## Protein abundance in the BV2 mouse microglial cell line [1-449 of 8097]

BV2 is a widely used mouse microglial cell line, created by immortalizing primary microglia with a retrovirus carrying the v-raf and v-myc oncogenes. It is often used as a convenient stand-in for primary microglia, though it proliferates continuously in culture.

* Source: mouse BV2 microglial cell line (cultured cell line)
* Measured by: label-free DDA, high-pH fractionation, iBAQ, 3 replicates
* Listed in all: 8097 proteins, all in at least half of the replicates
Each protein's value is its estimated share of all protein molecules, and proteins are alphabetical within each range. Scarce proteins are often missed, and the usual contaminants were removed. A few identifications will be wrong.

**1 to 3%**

| gene | name |
| --- | --- |
| Actb | Actin, cytoplasmic 1 |
| H2bc18 | Histone H2B type 2-B |
| H3c2/H3c1 | Histone H3.2 |
| H4c1 | Histone H4 |
| Hist1h2af/Hist1h2ap/Hist1h2ao/… | Histone H2A type 1-F |

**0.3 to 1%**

| gene | protein |
| --- | --- |
| Aldoa | Fructose-bisphosphate aldolase A |
| Arg1 | Arginase-1 |
| Calr | Calreticulin |
| Cfl1 | Cofilin-1 |
| Ctsd | Cathepsin D |
| Eef1a1 | Elongation factor 1-alpha 1 |
| Eif5a | Eukaryotic translation initiation factor 5A-1 |
| Eno1 | Alpha-enolase |
| Fabp5 | Fatty acid-binding protein 5 |
| Gapdh | Glyceraldehyde-3-phosphate dehydrogenase |
| Hsp90ab1 | Heat shock protein HSP 90-beta |
| Hspa5 | Endoplasmic reticulum chaperone BiP |
| Hspa8 | Heat shock cognate 71 kDa protein |
| Hspd1 | 60 kDa heat shock protein, mitochondrial |
| Hspe1 | 10 kDa heat shock protein, mitochondrial |
| Ldha | L-lactate dehydrogenase A chain |
| Lgals1 | Galectin-1 |
| Lgals3 | Galectin-3 |
| Mdh2 | Malate dehydrogenase, mitochondrial |
| Nme1 | Nucleoside diphosphate kinase A |
| Npm1 | Nucleophosmin |
| Pdia3 | Protein disulfide-isomerase A3 |
| Pfn1 | Profilin-1 |
| Pgam1 | Phosphoglycerate mutase 1 |
| Pgk1 | Phosphoglycerate kinase 1 |
| Pkm | Pyruvate kinase PKM |
| Ppia | Peptidyl-prolyl cis-trans isomerase A |
| Prdx1 | Peroxiredoxin-1 |
| Ptma | Prothymosin alpha |
| Rpl35 | Large ribosomal subunit protein uL29 |
| Rps14 | Small ribosomal subunit protein uS11 |
| Rps17 | Small ribosomal subunit protein eS17 |
| Rps27a | Ubiquitin-ribosomal protein eS31 fusion protein |
| Slc25a5 | ADP/ATP translocase 2 |
| Tmsb4x | Thymosin beta-4 |
| Tuba1b | Tubulin alpha-1B chain |
| Tubb4b | Tubulin beta-4B chain |
| Vim | Vimentin |

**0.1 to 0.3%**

| gene | description |
| --- | --- |
| Acta2/Actg2 | Actin, aortic smooth muscle |
| Actr2 | Actin-related protein 2 |
| Aldh2 | Aldehyde dehydrogenase, mitochondrial |
| Anxa2 | Annexin A2 |
| Anxa3 | Annexin A3 |
| Arf1/Arf3 | ADP-ribosylation factor 1 |
| Arhgdia | Rho GDP-dissociation inhibitor 1 |
| Arhgdib | Rho GDP-dissociation inhibitor 2 |
| Atp5f1a | ATP synthase F(1) complex subunit alpha, mitochondrial |
| Atp5f1b | ATP synthase F(1) complex catalytic subunit beta, mitochondrial |
| Atp5me | ATP synthase F(0) complex subunit e, mitochondrial |
| Atp5mk | ATP synthase F(0) complex subunit k, mitochondrial |
| Atp5pd | ATP synthase peripheral stalk subunit d, mitochondrial |
| Atp5po | ATP synthase peripheral stalk subunit OSCP, mitochondrial |
| Atp6v0c | V-type proton ATPase 16 kDa proteolipid subunit c |
| Atp6v1a | V-type proton ATPase catalytic subunit A |
| Atp6v1b2 | V-type proton ATPase subunit B, brain isoform |
| Basp1 | Brain acid soluble protein 1 |
| Capg | Macrophage-capping protein |
| Cct2 | T-complex protein 1 subunit beta |
| Cct3 | T-complex protein 1 subunit gamma |
| Clic1 | Chloride intracellular channel protein 1 |
| Cltc | Clathrin heavy chain 1 |
| Coro1a | Coronin-1A |
| Cotl1 | Coactosin-like protein |
| Cox4i1 | Cytochrome c oxidase subunit 4 isoform 1, mitochondrial |
| Cox6c | Cytochrome c oxidase subunit 6C |
| Cstb | Cystatin-B |
| Ctsb | Cathepsin B |
| Ctsk | Cathepsin K |
| Ctsz | Cathepsin Z |
| Cycs | Cytochrome c, somatic |
| Eef1b | Elongation factor 1-beta |
| Eef1g | Elongation factor 1-gamma |
| Eef2 | Elongation factor 2 |
| Eif2s3x | Eukaryotic translation initiation factor 2 subunit 3, X-linked |
| Eif4a1 | Eukaryotic initiation factor 4A-I |
| Esd | S-formylglutathione hydrolase |
| Fabp4 | Fatty acid-binding protein, adipocyte |
| Fau | Ubiquitin-like FUBI-ribosomal protein eS30 fusion protein |
| Fkbp1a | Peptidyl-prolyl cis-trans isomerase FKBP1A |
| Fkbp3 | Peptidyl-prolyl cis-trans isomerase FKBP3 |
| Fth1 | Ferritin heavy chain |
| Ftl1 | Ferritin light chain 1 |
| Got2 | Aspartate aminotransferase, mitochondrial |
| Gpi | Glucose-6-phosphate isomerase |
| Gpnmb | Transmembrane glycoprotein NMB |
| Gsn | Gelsolin |
| Gstm2 | Glutathione S-transferase Mu 2 |
| Gsto1 | Glutathione S-transferase omega-1 |
| Gstp1/Gstp2 | Glutathione S-transferase P 1 |
| H1-2 | Histone H1.2 |
| Hmgb1 | High mobility group protein B1 |
| Hnrnpa2b1 | Heterogeneous nuclear ribonucleoproteins A2/B1 |
| Hnrnpa3 | Heterogeneous nuclear ribonucleoprotein A3 |
| Hnrnpk | Heterogeneous nuclear ribonucleoprotein K |
| Hsp90aa1 | Heat shock protein HSP 90-alpha |
| Hsp90b1 | Endoplasmin |
| Hspa9 | Stress-70 protein, mitochondrial |
| Lcp1 | Plastin-2 |
| Lmna | Prelamin-A/C |
| Lrpap1 | Alpha-2-macroglobulin receptor-associated protein |
| Mdh1 | Malate dehydrogenase, cytoplasmic |
| Mif | Macrophage migration inhibitory factor |
| Msn | Moesin |
| Mtco2 | Cytochrome c oxidase subunit 2 |
| Naca | Nascent polypeptide-associated complex subunit alpha |
| Ncl | Nucleolin |
| Ndufa4 | Cytochrome c oxidase subunit NDUFA4 |
| Nme2 | Nucleoside diphosphate kinase B |
| P4hb | Protein disulfide-isomerase |
| Pa2g4 | Proliferation-associated protein 2G4 |
| Pcbp1 | Poly(rC)-binding protein 1 |
| Pcna | Proliferating cell nuclear antigen |
| Pdia6 | Protein disulfide-isomerase A6 |
| Pebp1 | Phosphatidylethanolamine-binding protein 1 |
| Pgd | 6-phosphogluconate dehydrogenase, decarboxylating |
| Phgdh | D-3-phosphoglycerate dehydrogenase |
| Plek | Pleckstrin |
| Prdx2 | Peroxiredoxin-2 |
| Prdx6 | Peroxiredoxin-6 |
| Psat1 | Phosphoserine aminotransferase |
| Psma7 | Proteasome subunit alpha type-7 |
| Rab7a | Ras-related protein Rab-7a |
| Rac1 | Ras-related C3 botulinum toxin substrate 1 |
| Rack1 | Small ribosomal subunit protein RACK1 |
| Ran | GTP-binding nuclear protein Ran |
| Ranbp1 | Ran-specific GTPase-activating protein |
| Rhoa | Transforming protein RhoA |
| Rnh1 | Ribonuclease inhibitor |
| Rpl10/Rpl10l | Large ribosomal subunit protein uL16 |
| Rpl10a | Large ribosomal subunit protein uL1 |
| Rpl11 | Large ribosomal subunit protein uL5 |
| Rpl12 | Large ribosomal subunit protein uL11 |
| Rpl13 | Large ribosomal subunit protein eL13 |
| Rpl13a | Large ribosomal subunit protein uL13 |
| Rpl14 | Large ribosomal subunit protein eL14 |
| Rpl15 | Large ribosomal subunit protein eL15 |
| Rpl17 | Large ribosomal subunit protein uL22 |
| Rpl18 | Large ribosomal subunit protein eL18 |
| Rpl18a | Large ribosomal subunit protein eL20 |
| Rpl19 | Large ribosomal subunit protein eL19 |
| Rpl21 | Large ribosomal subunit protein eL21 |
| Rpl22 | Large ribosomal subunit protein eL22 |
| Rpl23 | Large ribosomal subunit protein uL14 |
| Rpl23a | Large ribosomal subunit protein uL23 |
| Rpl24 | Large ribosomal subunit protein eL24 |
| Rpl26 | Large ribosomal subunit protein uL24 |
| Rpl27 | Large ribosomal subunit protein eL27 |
| Rpl27a | Large ribosomal subunit protein uL15 |
| Rpl28 | Large ribosomal subunit protein eL28 |
| Rpl29 | Large ribosomal subunit protein eL29 |
| Rpl3 | Large ribosomal subunit protein uL3 |
| Rpl30 | Large ribosomal subunit protein eL30 |
| Rpl31 | Large ribosomal subunit protein eL31 |
| Rpl32 | Large ribosomal subunit protein eL32 |
| Rpl34 | Large ribosomal subunit protein eL34 |
| Rpl35a | Large ribosomal subunit protein eL33 |
| Rpl36 | Large ribosomal subunit protein eL36 |
| Rpl37a | Large ribosomal subunit protein eL43 |
| Rpl38 | Large ribosomal subunit protein eL38 |
| Rpl39 | Large ribosomal subunit protein eL39 |
| Rpl4 | Large ribosomal subunit protein uL4 |
| Rpl5 | Large ribosomal subunit protein uL18 |
| Rpl6 | Large ribosomal subunit protein eL6 |
| Rpl7 | Large ribosomal subunit protein uL30 |
| Rpl7a | Large ribosomal subunit protein eL8 |
| Rpl8 | Large ribosomal subunit protein uL2 |
| Rpl9 | Large ribosomal subunit protein uL6 |
| Rplp0 | Large ribosomal subunit protein uL10 |
| Rplp2 | Large ribosomal subunit protein P2 |
| Rps10 | Small ribosomal subunit protein eS10 |
| Rps11 | Small ribosomal subunit protein uS17 |
| Rps12 | Small ribosomal subunit protein eS12 |
| Rps13 | Small ribosomal subunit protein uS15 |
| Rps15 | Small ribosomal subunit protein uS19 |
| Rps15a | Small ribosomal subunit protein uS8 |
| Rps16 | Small ribosomal subunit protein uS9 |
| Rps18 | Small ribosomal subunit protein uS13 |
| Rps19 | Small ribosomal subunit protein eS19 |
| Rps2 | Small ribosomal subunit protein uS5 |
| Rps20 | Small ribosomal subunit protein uS10 |
| Rps21 | Small ribosomal subunit protein eS21 |
| Rps23 | Small ribosomal subunit protein uS12 |
| Rps24 | Small ribosomal subunit protein eS24 |
| Rps25 | Small ribosomal subunit protein eS25 |
| Rps26 | Small ribosomal subunit protein eS26 |
| Rps27 | Small ribosomal subunit protein eS27 |
| Rps28 | Small ribosomal subunit protein eS28 |
| Rps29 | Small ribosomal subunit protein uS14 |
| Rps3 | Small ribosomal subunit protein uS3 |
| Rps3a | Small ribosomal subunit protein eS1 |
| Rps4x | Small ribosomal subunit protein eS4 |
| Rps5 | Small ribosomal subunit protein uS7 |
| Rps6 | Small ribosomal subunit protein eS6 |
| Rps7 | Small ribosomal subunit protein eS7 |
| Rps8 | Small ribosomal subunit protein eS8 |
| Rps9 | Small ribosomal subunit protein uS4 |
| Rpsa | Small ribosomal subunit protein uS2 |
| Serbp1 | SERPINE1 mRNA-binding protein 1 |
| Set | Protein SET |
| Sh3bgrl3 | SH3 domain-binding glutamic acid-rich-like protein 3 |
| Slc25a3 | Solute carrier family 25 member 3 |
| Sod1 | Superoxide dismutase [Cu-Zn] |
| St13 | Hsc70-interacting protein |
| Sumo2 | Small ubiquitin-related modifier 2 |
| Tagln2 | Transgelin-2 |
| Taldo1 | Transaldolase |
| Tfrc | Transferrin receptor protein 1 |
| Tkt | Transketolase |
| Tpi1 | Triosephosphate isomerase |
| Tpm3 | Tropomyosin alpha-3 chain |
| Tpt1 | Translationally-controlled tumor protein |
| Tubb5 | Tubulin beta-5 chain |
| Txn | Thioredoxin |
| Ube2l3 | Ubiquitin-conjugating enzyme E2 L3 |
| Vat1 | Synaptic vesicle membrane protein VAT-1 homolog |
| Vcp | Transitional endoplasmic reticulum ATPase |
| Vdac2 | Non-selective voltage-gated ion channel VDAC2 |
| Ywhae | 14-3-3 protein epsilon |
| Ywhaz | 14-3-3 protein zeta/delta |

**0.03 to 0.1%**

| gene name | description |
| --- | --- |
| Aco2 | Aconitate hydratase, mitochondrial |
| Actn4 | Alpha-actinin-4 |
| Actr3 | Actin-related protein 3 |
| Adh5 | Alcohol dehydrogenase class-3 |
| Ahcy | Adenosylhomocysteinase |
| Ahsa1 | Activator of 90 kDa heat shock protein ATPase homolog 1 |
| Ak2 | Adenylate kinase 2, mitochondrial |
| Akr1a1 | Aldo-keto reductase family 1 member A1 |
| Akr1b1 | Aldo-keto reductase family 1 member B1 |
| Aldh9a1 | 4-trimethylaminobutyraldehyde dehydrogenase |
| Aldoc | Fructose-bisphosphate aldolase C |
| Anp32a | Acidic leucine-rich nuclear phosphoprotein 32 family member A |
| Anp32b | Acidic leucine-rich nuclear phosphoprotein 32 family member B |
| Anp32e | Acidic leucine-rich nuclear phosphoprotein 32 family member E |
| Anxa1 | Annexin A1 |
| Anxa4 | Annexin A4 |
| Anxa5 | Annexin A5 |
| Apex1 | DNA repair nuclease/redox regulator APEX1 |
| Apoe | Apolipoprotein E |
| Aprt | Adenine phosphoribosyltransferase |
| Arl8a | ADP-ribosylation factor-like protein 8A |
| Arpc1b | Actin-related protein 2/3 complex subunit 1B |
| Arpc2 | Actin-related protein 2/3 complex subunit 2 |
| Arpc3 | Actin-related protein 2/3 complex subunit 3 |
| Arpc4 | Actin-related protein 2/3 complex subunit 4 |
| Arpc5 | Actin-related protein 2/3 complex subunit 5 |
| Atic | Bifunctional purine biosynthesis protein ATIC |
| Atox1 | Copper transport protein ATOX1 |
| Atp5f1c | ATP synthase F(1) complex subunit gamma, mitochondrial |
| Atp5f1d | ATP synthase F(1) complex subunit delta, mitochondrial |
| Atp5f1e | ATP synthase F(1) complex subunit epsilon, mitochondrial |
| Atp5mf | ATP synthase F(0) complex subunit f, mitochondrial |
| Atp5mg | ATP synthase F(0) complex subunit g, mitochondrial |
| Atp5pb | ATP synthase peripheral stalk subunit b, mitochondrial |
| Atp6v1c1 | V-type proton ATPase subunit C 1 |
| Atp6v1d | V-type proton ATPase subunit D |
| Atp6v1e1 | V-type proton ATPase subunit E 1 |
| Atp6v1g1 | V-type proton ATPase subunit G 1 |
| Blvra | Biliverdin reductase A |
| Blvrb | Flavin reductase (NADPH) |
| Btf3 | Transcription factor BTF3 |
| C1qbp | Complement component 1 Q subcomponent-binding protein, mitochondrial |
| Cacybp | Calcyclin-binding protein |
| Calm3/Calm2/Calm1 | Calmodulin-3 |
| Canx | Calnexin |
| Cap1 | Adenylyl cyclase-associated protein 1 |
| Capza1 | F-actin-capping protein subunit alpha-1 |
| Capza2 | F-actin-capping protein subunit alpha-2 |
| Capzb | F-actin-capping protein subunit beta |
| Cbx3 | Chromobox protein homolog 3 |
| Cct4 | T-complex protein 1 subunit delta |
| Cct5 | T-complex protein 1 subunit epsilon |
| Cct6a | T-complex protein 1 subunit zeta |
| Cct7 | T-complex protein 1 subunit eta |
| Cct8 | T-complex protein 1 subunit theta |
| Cd68 | Macrosialin |
| Cdc42 | Cell division control protein 42 homolog |
| Chil3 | Chitinase-like protein 3 |
| Cisd1 | CDGSH iron-sulfur domain-containing protein 1 |
| Clic4 | Chloride intracellular channel protein 4 |
| Clta | Clathrin light chain A |
| Cndp2 | Cytosolic non-specific dipeptidase |
| Coro1c | Coronin-1C |
| Cox6b1 | Cytochrome c oxidase subunit 6B1 |
| Cs | Citrate synthase, mitochondrial |
| Ctsa | Lysosomal protective protein |
| Cyb5r3 | NADH-cytochrome b5 reductase 3 |
| Cyc1 | Cytochrome c1, heme protein, mitochondrial |
| Dars1 | Aspartate--tRNA ligase, cytoplasmic |
| Dbi | Acyl-CoA-binding protein |
| Ddx39b | Spliceosome RNA helicase Ddx39b |
| Ddx5 | Probable ATP-dependent RNA helicase DDX5 |
| Dld | Dihydrolipoyl dehydrogenase, mitochondrial |
| Eef1d | Elongation factor 1-delta |
| Efhd2 | EF-hand domain-containing protein D2 |
| Eif2s1 | Eukaryotic translation initiation factor 2 subunit 1 |
| Eif2s2 | Eukaryotic translation initiation factor 2 subunit 2 |
| Eif3b | Eukaryotic translation initiation factor 3 subunit B |
| Eif3j1 | Eukaryotic translation initiation factor 3 subunit J-A |
| Eif4a2 | Eukaryotic initiation factor 4A-II |
| Eif4a3 | Eukaryotic initiation factor 4A-III |
| Eif4e | Eukaryotic translation initiation factor 4E |
| Eif6 | Eukaryotic translation initiation factor 6 |
| Erp29 | Endoplasmic reticulum resident protein 29 |
| Etfa | Electron transfer flavoprotein subunit alpha, mitochondrial |
| Etfb | Electron transfer flavoprotein subunit beta |
| Fdps | Farnesyl pyrophosphate synthase |
| Fh | Fumarate hydratase, mitochondrial |
| Fkbp11 | Peptidyl-prolyl cis-trans isomerase FKBP11 |
| Fkbp4 | Peptidyl-prolyl cis-trans isomerase FKBP4 |
| G3bp1 | Ras GTPase-activating protein-binding protein 1 |
| G6pdx | Glucose-6-phosphate 1-dehydrogenase X |
| Gdi2 | Rab GDP dissociation inhibitor beta |
| Gnai2 | Guanine nucleotide-binding protein G(i) subunit alpha-2 |
| Gnb1 | Guanine nucleotide-binding protein G(I)/G(S)/G(T) subunit beta-1 |
| Gnpda1 | Glucosamine-6-phosphate deaminase 1 |
| Got1 | Aspartate aminotransferase, cytoplasmic |
| Gstm1 | Glutathione S-transferase Mu 1 |
| H1-5 | Histone H1.5 |
| H2az2/H2az1 | Histone H2A.V |
| Hdgf | Hepatoma-derived growth factor |
| Hint1 | Adenosine 5'-monophosphoramidase HINT1 |
| Hk3 | Hexokinase-3 |
| Hmgb2 | High mobility group protein B2 |
| Hmox1 | Heme oxygenase 1 |
| Hnrnpa1 | Heterogeneous nuclear ribonucleoprotein A1 |
| Hnrnpab | Heterogeneous nuclear ribonucleoprotein A/B |
| Hnrnpd | Heterogeneous nuclear ribonucleoprotein D0 |
| Hnrnpf | Heterogeneous nuclear ribonucleoprotein F |
| Hnrnph1 | Heterogeneous nuclear ribonucleoprotein H |
| Hnrnpl | Heterogeneous nuclear ribonucleoprotein L |
| Hnrnpu | Heterogeneous nuclear ribonucleoprotein U |
| Hprt1 | Hypoxanthine-guanine phosphoribosyltransferase |
| Hsd17b12 | Very-long-chain 3-oxoacyl-CoA reductase |
| Hspa4 | Heat shock 70 kDa protein 4 |
| Idh1 | Isocitrate dehydrogenase [NADP] cytoplasmic |
| Idh2 | Isocitrate dehydrogenase [NADP], mitochondrial |
| Idh3a | Isocitrate dehydrogenase [NAD] subunit alpha, mitochondrial |
| Idh3b | Isocitrate dehydrogenase |
| Impdh2 | Inosine-5'-monophosphate dehydrogenase 2 |
| Isyna1 | Inositol-3-phosphate synthase 1 |
| Lrrc59 | Leucine-rich repeat-containing protein 59 |
| Lyz2 | Lysozyme C-2 |
| Manf | Mesencephalic astrocyte-derived neurotrophic factor |
| Mrc1 | Macrophage mannose receptor 1 |
| Mt1 | Metallothionein-1 |
| Mtap | S-methyl-5'-thioadenosine phosphorylase |
| Mtch2 | Mitochondrial carrier homolog 2 |
| Nampt | Nicotinamide phosphoribosyltransferase |
| Nars1 | Asparagine--tRNA ligase, cytoplasmic |
| Npc2 | NPC intracellular cholesterol transporter 2 |
| Nudc | Nuclear migration protein nudC |
| Oat | Ornithine aminotransferase, mitochondrial |
| Oxct1 | Succinyl-CoA:3-ketoacid coenzyme A transferase 1, mitochondrial |
| Pabpc1 | Polyadenylate-binding protein 1 |
| Paics | Bifunctional phosphoribosylaminoimidazole carboxylase/phosphoribosylaminoimidazole succinocarboxamide synthetase |
| Park7 | Parkinson disease protein 7 homolog |
| Pcbp2 | Poly(rC)-binding protein 2 |
| Pdia4 | Protein disulfide-isomerase A4 |
| Pdxk | Pyridoxal kinase |
| Phb1 | Prohibitin 1 |
| Phb2 | Prohibitin-2 |
| Plin3 | Perilipin-3 |
| Ppib | Peptidyl-prolyl cis-trans isomerase B |
| Ppid | Peptidyl-prolyl cis-trans isomerase D |
| Ppp1ca | Serine/threonine-protein phosphatase PP1-alpha catalytic subunit |
| Prdx3 | Thioredoxin-dependent peroxide reductase, mitochondrial |
| Prdx4 | Peroxiredoxin-4 |
| Prdx5 | Peroxiredoxin-5, mitochondrial |
| Prps2 | Ribose-phosphate pyrophosphokinase 2 |
| Psma1 | Proteasome subunit alpha type-1 |
| Psma2 | Proteasome subunit alpha type-2 |
| Psma3 | Proteasome subunit alpha type-3 |
| Psma4 | Proteasome subunit alpha type-4 |
| Psma5 | Proteasome subunit alpha type-5 |
| Psma6 | Proteasome subunit alpha type-6 |
| Psmb1 | Proteasome subunit beta type-1 |
| Psmb3 | Proteasome subunit beta type-3 |
| Psme1 | Proteasome activator complex subunit 1 |
| Ptbp1 | Polypyrimidine tract-binding protein 1 |
| Ptges3 | Prostaglandin E synthase 3 |
| Ptms | Parathymosin |
| Rab11b | Ras-related protein Rab-11B |
| Rab14 | Ras-related protein Rab-14 |
| Rab1a | Ras-related protein Rab-1A |
| Rab5c | Ras-related protein Rab-5C |
| Rab6a | Ras-related protein Rab-6A |
| Rac2 | Ras-related C3 botulinum toxin substrate 2 |
| Rap1b | Ras-related protein Rap-1b |
| Rars1 | Arginine--tRNA ligase, cytoplasmic |
| Rbbp7 | Histone-binding protein RBBP7 |
| Rnf181 | E3 ubiquitin-protein ligase RNF181 |
| Rpl22l1 | Ribosomal protein eL22-like 1 |
| Rpl36a | Large ribosomal subunit protein eL42 |
| Rpn1 | Dolichyl-diphosphooligosaccharide--protein glycosyltransferase subunit 1 |
| Rpn2 | Dolichyl-diphosphooligosaccharide--protein glycosyltransferase subunit 2 |
| Rps27l | Small ribosomal subunit protein eS27-like |
| Rtn3 | Reticulon-3 |
| S100a4 | Protein S100-A4 |
| Sars1 | Serine--tRNA ligase, cytoplasmic |
| Sdha | Succinate dehydrogenase [ubiquinone] flavoprotein subunit, mitochondrial |
| Sec61b | Protein transport protein Sec61 subunit beta |
| Serpinb6 | Serpin B6 |
| Shmt2 | Serine hydroxymethyltransferase, mitochondrial |
| Slc25a4 | ADP/ATP translocase 1 |
| Snd1 | Staphylococcal nuclease domain-containing protein 1 |
| Snrpd1 | Small nuclear ribonucleoprotein Sm D1 |
| Snrpd2 | Small nuclear ribonucleoprotein Sm D2 |
| Snrpd3 | Small nuclear ribonucleoprotein Sm D3 |
| Snrpg | Small nuclear ribonucleoprotein G |
| Snu13 | NHP2-like protein 1 |
| Snx2 | Sorting nexin-2 |
| Snx3 | Sorting nexin-3 |
| Sord | Sorbitol dehydrogenase |
| Srm | Spermidine synthase |
| Srsf1 | Serine/arginine-rich splicing factor 1 |
| Srsf2 | Serine/arginine-rich splicing factor 2 |
| Srsf3 | Serine/arginine-rich splicing factor 3 |
| Ssr4 | Translocon-associated protein subunit delta |
| Stip1 | Stress-induced-phosphoprotein 1 |
| Sub1 | Activated RNA polymerase II transcriptional coactivator p15 |
| Tardbp | TAR DNA-binding protein 43 |
| Tbca | Tubulin-specific chaperone A |
| Tcp1 | T-complex protein 1 subunit alpha |
| Tmed10 | Transmembrane emp24 domain-containing protein 10 |
| Tufm | Elongation factor Tu, mitochondrial |
| Uap1l1 | UDP-N-acetylhexosamine pyrophosphorylase-like protein 1 |
| Uba1 | Ubiquitin-like modifier-activating enzyme 1 |
| Ube2d2 | Ubiquitin-conjugating enzyme E2 D2 |
| Ube2n | Ubiquitin-conjugating enzyme E2 N |
| Ube2v1 | Ubiquitin-conjugating enzyme E2 variant 1 |
| Ugp2 | UTP--glucose-1-phosphate uridylyltransferase |
| Uqcrc1 | Cytochrome b-c1 complex subunit 1, mitochondrial |
| Uqcrc2 | Cytochrome b-c1 complex subunit 2, mitochondrial |
| Vapa | Vesicle-associated membrane protein-associated protein A |
| Vdac1 | Non-selective voltage-gated ion channel VDAC1 |
| Vdac3 | Non-selective voltage-gated ion channel VDAC3 |
| Vps29 | Vacuolar protein sorting-associated protein 29 |
| Wdr1 | WD repeat-containing protein 1 |
| Ybx1 | Y-box-binding protein 1 |
| Ybx3 | Y-box-binding protein 3 |
| Ywhab | 14-3-3 protein beta/alpha |
| Ywhag | 14-3-3 protein gamma |
| Ywhah | 14-3-3 protein eta |
| Ywhaq | 14-3-3 protein theta |

Arginase-1 and fatty acid-binding protein 5 rank among the most abundant proteins, alongside galectin-1 and galectin-3. Many ribosomal proteins, nucleophosmin and mitochondrial chaperones appear near the top, consistent with a rapidly dividing line with high protein synthesis.